AICA riboside

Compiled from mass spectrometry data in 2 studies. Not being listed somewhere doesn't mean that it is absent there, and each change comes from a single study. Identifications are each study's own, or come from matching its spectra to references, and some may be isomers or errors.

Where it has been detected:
amniotic fluid (Homo sapiens)	1 study
urine (Mus musculus with Bacteroides thetaiotaomicron)	1 study
urine (Mus musculus with Clostridium sporogenes)	1 study